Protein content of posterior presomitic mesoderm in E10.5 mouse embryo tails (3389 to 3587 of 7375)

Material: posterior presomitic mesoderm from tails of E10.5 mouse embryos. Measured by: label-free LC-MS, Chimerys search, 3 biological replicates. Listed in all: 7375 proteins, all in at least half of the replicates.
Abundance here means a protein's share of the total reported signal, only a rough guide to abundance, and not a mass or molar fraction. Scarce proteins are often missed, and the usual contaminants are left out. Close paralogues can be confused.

* Dars2 – Aspartate--tRNA ligase, mitochondrial [18 ppm]
* Nsmce3 – MFLJ00211 protein [18 ppm]
* Atxn7l3b – Ataxin-7-like protein 3B [18 ppm]
* Nrf1 – Nrf1 protein [18 ppm]
* Hace1 – E3 ubiquitin-protein ligase HACE1 [18 ppm]
* Rabl6 – Rab-like protein 6 [18 ppm]
* Mlf2 – Putative uncharacterized protein [18 ppm]
* Blm – Bloom syndrome protein homolog [18 ppm]
* DSCC1 – Sister chromatid cohesion protein DCC1 [18 ppm]
* Amdhd2 – N-acetylglucosamine-6-phosphate deacetylase [18 ppm]
* Taok1 – non-specific serine/threonine protein kinase [18 ppm]
* Smap2 – Stromal membrane-associated protein 2 [18 ppm]
* Sos1 – Son of sevenless homolog 1 [18 ppm]
* Mrps26 – Small ribosomal subunit protein mS26 [18 ppm]
* Ppp1r11 – Protein phosphatase 1 regulatory subunit 11 [18 ppm]
* Mlst8 – Target of rapamycin complex subunit LST8 [18 ppm]
* Ttc5 – Tetratricopeptide repeat protein 5 [18 ppm]
* Prex1 – Phosphatidylinositol-3,4, 5-trisphosphate-dependent Rac exchange factor 1 [18 ppm]
* Ppp1r9b – Neurabin-2 [18 ppm]
* Tcf3 – Transcription factor E2-alpha [18 ppm]
* Ric8a – Chaperone Ric-8A [18 ppm]
* Fkbp15 – FK506-binding protein 15 [18 ppm]
* Cdh5 – Cadherin-5 [18 ppm]
* Wasf1 – Actin-binding protein WASF1 [18 ppm]
* Slc25a22 – Mitochondrial glutamate carrier 1 [18 ppm]
* Itga3 – Integrin alpha-3 [18 ppm]
* Nup210 – Nuclear pore membrane glycoprotein 210 [18 ppm]
* Wdr76 – WD repeat-containing protein 76 [18 ppm]
* Pycr1 – Pyrroline-5-carboxylate reductase 1, mitochondrial [18 ppm]
* Rida – 2-iminobutanoate/2-iminopropanoate deaminase [18 ppm]
* Tmed4 – Transmembrane emp24 domain-containing protein 4 [18 ppm]
* Kras – Kras protein [18 ppm]
* Coa7 – Cytochrome c oxidase assembly factor 7 [18 ppm]
* Eri1 – 3'-5' exoribonuclease 1 [18 ppm]
* Tulp3 – Tubby-related protein 3 [18 ppm]
* Rsbn1 – Lysine-specific demethylase 9 [18 ppm]
* Ube2g1 – Ubiquitin-conjugating enzyme E2 G1 [18 ppm]
* Nedd1 – Protein NEDD1 [18 ppm]
* Pik3c3 – Phosphatidylinositol 3-kinase catalytic subunit type 3 [18 ppm]
* Rela – Transcription factor p65 [18 ppm]
* Ciz1 – CDKN1A interacting zinc finger protein 1 [18 ppm]
* Rad51 – DNA repair protein RAD51 homolog 1 [18 ppm]
* Palm – Putative uncharacterized protein [18 ppm]
* Pdxk – Pyridoxal kinase [18 ppm]
* Cwf19l2 – CWF19-like protein 2 [18 ppm]
* Acad8 – Acyl-Coenzyme A dehydrogenase family, member 8 [18 ppm]
* Casc3 – Protein CASC3 [18 ppm]
* Ppp1r14b – Protein phosphatase 1 regulatory subunit 14B [18 ppm]
* Patl1 – Protein PAT1 homolog 1 [18 ppm]
* Dhodh – Dihydroorotate dehydrogenase (quinone), mitochondrial [18 ppm]
* Hsd17b11 – Estradiol 17-beta-dehydrogenase 11 [18 ppm]
* Sra1 – Steroid receptor RNA activator 1 [18 ppm]
* Ccdc93 – Coiled-coil domain-containing protein 93 [18 ppm]
* Prkag2 – Protein kinase, AMP-activated, gamma 2 non-catalytic subunit, isoform CRA_c [18 ppm]
* Ndufaf2 – NADH dehydrogenase [ubiquinone] 1 alpha subcomplex assembly factor 2 [18 ppm]
* Elp6 – Elongator complex protein 6 [18 ppm]
* Gse1 – Genetic suppressor element 1 [18 ppm]
* Fech – Ferrochelatase, mitochondrial [18 ppm]
* Trappc12 – Trafficking protein particle complex subunit 12 [18 ppm]
* Hmg20a – High mobility group protein 20A [18 ppm]
* Sp8 – Sp8 protein [18 ppm]
* 1700037H04Rik – RIKEN cDNA 1700037H04 gene [18 ppm]
* Fbxl19 – F-box/LRR-repeat protein 19 [18 ppm]
* Sun2 – SUN domain-containing protein 2 [18 ppm]
* Kri1 – Protein KRI1 homolog [18 ppm]
* Mcat – Malonyl-CoA-acyl carrier protein transacylase, mitochondrial [18 ppm]
* Mrpl41 – Large ribosomal subunit protein mL41 [18 ppm]
* Hoxa13 – Homeobox protein Hox-A13 [18 ppm]
* Vps53 – Putative uncharacterized protein [18 ppm]
* Agk – Acylglycerol kinase, mitochondrial [18 ppm]
* Slc7a5 – Putative uncharacterized protein [18 ppm]
* Sdhd – Succinate dehydrogenase [ubiquinone] cytochrome b small subunit, mitochondrial [18 ppm]
* Naa12 – MCG141091, isoform CRA_a [18 ppm]
* Uck2 – Uridine kinase [18 ppm]
* Ube2r2 – Ubiquitin-conjugating enzyme E2 R2 [18 ppm]
* Lamc2 – Laminin subunit gamma-2 [18 ppm]
* Vps33b – Vacuolar protein sorting-associated protein 33B [18 ppm]
* Pigt – Putative uncharacterized protein [18 ppm]
* Wdr45b – WD repeat domain phosphoinositide-interacting protein 3 [18 ppm]
* Ppp4r3b – Serine/threonine-protein phosphatase 4 regulatory subunit 3B [18 ppm]
* Nme4 – Nucleoside diphosphate kinase [18 ppm]
* Lpgat1 – MKIAA0205 protein [18 ppm]
* Smarcal1 – SWI/SNF-related matrix-associated actin-dependent regulator of chromatin subfamily A-like protein 1 [18 ppm]
* Eml1 – Echinoderm microtubule-associated protein-like 1 [18 ppm]
* Swi5 – DNA repair protein SWI5 homolog [18 ppm]
* Gcfc2 – Intron Large complex component GCFC2 [18 ppm]
* Ube4a – Ubiquitin conjugation factor E4 A [18 ppm]
* Ep300 – Histone acetyltransferase p300 [18 ppm]
* Pmf1 – Polyamine-modulated factor 1 [18 ppm]
* Scaf4 – SR-related and CTD-associated factor 4 [18 ppm]
* Epb42 – Protein 4.2 [18 ppm]
* Rhot2 – Mitochondrial Rho GTPase 2 [17 ppm]
* Gyg – Glycogenin [17 ppm]
* Baiap2l1 – BAR/IMD domain-containing adapter protein 2-like 1 [17 ppm]
* Bcar1 – Putative uncharacterized protein [17 ppm]
* Tmem165 – Putative divalent cation/proton antiporter TMEM165 [17 ppm]
* Unc119 – Protein unc-119 homolog A [17 ppm]
* Cep76 – Centrosomal protein of 76 kDa [17 ppm]
* Evx1 – Homeobox even-skipped homolog protein 1 [17 ppm]
* Mrpl22 – Large ribosomal subunit protein uL22m [17 ppm]
* Polr2d – DNA-directed RNA polymerase II subunit RPB4 [17 ppm]
* Dbr1 – Lariat debranching enzyme [17 ppm]
* Atp7a – Copper-transporting ATPase 1 [17 ppm]
* Apmap – Adipocyte plasma membrane-associated protein [17 ppm]
* Cdca7 – Cell division cycle-associated protein 7 [17 ppm]
* Smarca1 – SWI/SNF-related matrix-associated actin-dependent regulator of chromatin subfamily A member 1 [17 ppm]
* Tox4 – MKIAA0737 protein [17 ppm]
* Yipf5 – Protein YIPF5 [17 ppm]
* Ccnt1 – Cyclin-T1 [17 ppm]
* Lmo2 – Rhombotin-2 [17 ppm]
* Acp6 – Lysophosphatidic acid phosphatase type 6 [17 ppm]
* Lsm14b – Protein LSM14 homolog B [17 ppm]
* Mrpl17 – Large ribosomal subunit protein bL17m [17 ppm]
* Rfk – Riboflavin kinase [17 ppm]
* Chchd6 – MICOS complex subunit Mic25 [17 ppm]
* Mcm3ap – Germinal-center associated nuclear protein [17 ppm]
* Cog3 – Conserved oligomeric Golgi complex subunit 3 [17 ppm]
* Ngdn – Neuroguidin [17 ppm]
* Erbin – Erbb2 interacting protein [17 ppm]
* Tgs1 – Trimethylguanosine synthase [17 ppm]
* Ccz1 – Vacuolar fusion protein CCZ1 homolog [17 ppm]
* Blvra – Biliverdin reductase A [17 ppm]
* Slu7 – Pre-mRNA-splicing factor SLU7 [17 ppm]
* Ascc3 – Activating signal cointegrator 1 complex subunit 3 [17 ppm]
* Cox17 – Cytochrome c oxidase copper chaperone [17 ppm]
* Washc2 – WASH complex subunit 2 [17 ppm]
* Snx9 – Sorting nexin [17 ppm]
* Mrps36 – 28S ribosomal protein S36, mitochondrial [17 ppm]
* Slain2 – SLAIN motif-containing protein 2 [17 ppm]
* Exoc2 – Exocyst complex component 2 [17 ppm]
* Gnl3l – Guanine nucleotide-binding protein-like 3-like protein [17 ppm]
* Mrpl44 – Large ribosomal subunit protein mL44 [17 ppm]
* Supv3l1 – ATP-dependent RNA helicase SUPV3L1, mitochondrial [17 ppm]
* Tars2 – Threonine--tRNA ligase, mitochondrial [17 ppm]
* Peg12 – FRAT3 [17 ppm]
* Cwc27 – Spliceosome-associated protein CWC27 homolog [17 ppm]
* Pofut1 – GDP-fucose protein O-fucosyltransferase 1 [17 ppm]
* Nubp2 – Cytosolic Fe-S cluster assembly factor NUBP2 [17 ppm]
* Hmgn1 – Non-histone chromosomal protein HMG-14 [17 ppm]
* Drosha – Ribonuclease 3 [17 ppm]
* Pecr – Peroxisomal trans-2-enoyl-CoA reductase [17 ppm]
* Mrpl4 – Large ribosomal subunit protein uL4m [17 ppm]
* Gcdh – Glutaryl-CoA dehydrogenase, mitochondrial [17 ppm]
* Repin1 – Replication initiator 1 [17 ppm]
* Impact – Protein IMPACT [17 ppm]
* Znf24 – Zinc finger protein 24 [17 ppm]
* Adgra3 – Adhesion G protein-coupled receptor A3 [17 ppm]
* Tle1 – Transducin-like enhancer protein 1 [17 ppm]
* Meaf6 – Chromatin modification-related protein MEAF6 [17 ppm]
* Telo2 – Telomere length regulation protein TEL2 homolog [17 ppm]
* Tiam1 – T-cell lymphoma invasion and metastasis 1 [17 ppm]
* Cabin1 – Calcineurin binding protein 1 [17 ppm]
* Pdp2 – MKIAA1348 protein [17 ppm]
* Hs2st1 – Heparan sulfate 2-O-sulfotransferase 1 [17 ppm]
* Orc5 – Origin recognition complex subunit 5 [17 ppm]
* Rad54l2 – Helicase ARIP4 [17 ppm]
* Igfbp4 – Insulin-like growth factor-binding protein 4 [17 ppm]
* Zfp593 – Zinc finger protein 593 [17 ppm]
* Pnkp – Bifunctional polynucleotide phosphatase/kinase [17 ppm]
* Yeats4 – YEATS domain-containing protein 4 [17 ppm]
* Ppox – Protoporphyrinogen oxidase [17 ppm]
* Plbd2 – Putative phospholipase B-like 2 [17 ppm]
* Chmp3 – Charged multivesicular body protein 3 [17 ppm]
* Pard6g – Partitioning defective 6 homolog gamma [17 ppm]
* Aldh1b1 – Aldehyde dehydrogenase X, mitochondrial [17 ppm]
* D8Ertd738e – Leydig cell tumor 10 kDa protein homolog [17 ppm]
* Pgm5 – Phosphoglucomutase-like protein 5 [17 ppm]
* Ncaph2 – Condensin-2 complex subunit H2 [17 ppm]
* Ctu2 – Cytoplasmic tRNA 2-thiolation protein 2 [16 ppm]
* Thg1l – Probable tRNA(His) guanylyltransferase [16 ppm]
* Cited1 – Cbp/p300-interacting transactivator with Glu/Asp-rich carboxy-terminal domain 1, isoform CRA_b [16 ppm]
* Serpina1a – Alpha-1-antitrypsin 1-1 [16 ppm]
* Tollip – Putative uncharacterized protein [16 ppm]
* Lrrfip2 – Leucine-rich repeat flightless-interacting protein 2 [16 ppm]
* Cnot7 – Putative uncharacterized protein [16 ppm]
* Mgst1 – Microsomal glutathione S-transferase 1 [16 ppm]
* Dpy30 – Protein dpy-30 homolog [16 ppm]
* Nudt4 – Diphosphoinositol polyphosphate phosphohydrolase 2 [16 ppm]
* Mphosph6 – M-phase phosphoprotein 6 [16 ppm]
* Mrps2 – Small ribosomal subunit protein uS2m [16 ppm]
* Rbms1 – RNA-binding motif, single-stranded-interacting protein 1 [16 ppm]
* Ube2v2 – Ubiquitin-conjugating enzyme E2 variant 2 [16 ppm]
* Mrpl43 – Large ribosomal subunit protein mL43 [16 ppm]
* Neo1 – Neogenin [16 ppm]
* Mios – GATOR2 complex protein MIOS [16 ppm]
* Fstl1 – Follistatin-related protein 1 [16 ppm]
* Anks1 – Ankyrin repeat and SAM domain-containing protein 1A [16 ppm]
* Heph – Hephaestin [16 ppm]
* Coil – Coilin [16 ppm]
* Orc4 – Origin recognition complex subunit 4 [16 ppm]
* Ppig – Peptidyl-prolyl isomerase G (Cyclophilin G) [16 ppm]
* Hs1bp3 – HCLS1-binding protein 3 [16 ppm]
* Septin10 – Septin 10 [16 ppm]
* Prxl2a – Putative uncharacterized protein [16 ppm]
* Mpp2 – MAGUK p55 subfamily member 2 [16 ppm]
* Gga1 – ADP-ribosylation factor-binding protein GGA1 [16 ppm]
* Bles03 – UPF0696 protein C11orf68 homolog [16 ppm]
* Git2 – ARF GTPase-activating protein GIT2 [16 ppm]
* Slc35a4 – Probable UDP-sugar transporter protein SLC35A4 [16 ppm]